Citrobacter rodentium pflB (Formate acetyltransferase)

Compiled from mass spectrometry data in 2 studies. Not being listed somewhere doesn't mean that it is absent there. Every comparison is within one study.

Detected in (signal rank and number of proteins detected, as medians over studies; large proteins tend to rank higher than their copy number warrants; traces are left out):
• colon epithelium (Mus musculus with Citrobacter rodentium)	no. 3400 of 6300 (1 study)

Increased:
• EpCAM+ colonic epithelial cells sorted from distal colon of C57BL/6 mice; wild-type C. rodentium-attached cells (6 dpi) vs uninfected: 17x (n=3)
• EpCAM+ colonic epithelial cells sorted from distal colon of C57BL/6 mice; CRM12 C. rodentium-attached cells (6 dpi) vs uninfected: 6.3x (n=3)
• EpCAM+ colonic epithelial cells sorted from distal colon of C57BL/6 mice; C. rodentium-attached vs non-attached cells, wild-type infection at 6 dpi: 9.9x (n=3)
• EpCAM+ colonic epithelial cells sorted from distal colon of C57BL/6 mice; C. rodentium-attached vs non-attached cells, CRM12 infection at 6 dpi: 4x (n=3)